metK, S-adenosylmethionine synthase in Helicobacter pylori

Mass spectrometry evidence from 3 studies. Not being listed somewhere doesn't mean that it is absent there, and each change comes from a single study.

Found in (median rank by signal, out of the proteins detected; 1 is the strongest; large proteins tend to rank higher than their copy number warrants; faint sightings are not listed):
- cultured cells | no. 130 of 1100 (3 studies, 89 to 250)

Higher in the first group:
- trypsin shaving vs no trypsin, 10 min, unfixed cells, in shaving supernatant of live Helicobacter pylori strain J99 cells: 4.2-fold (n=4)
- trypsin shaving vs no trypsin, 20 min, unfixed cells, in shaving supernatant of live Helicobacter pylori strain J99 cells: 5.2-fold (n=4)
- trypsin shaving vs no trypsin, 30 min, unfixed cells, in shaving supernatant of live Helicobacter pylori strain J99 cells: 7.7-fold (n=4)
- trypsin shaving vs no trypsin, 30 min, PFA-fixed cells, in shaving supernatant of live Helicobacter pylori strain J99 cells: 2.2-fold (n=4)
- luteolin (32 ug/ml, 24 h) vs DMSO, in Helicobacter pylori ATCC 43504 cultures: 1.8-fold (n=3)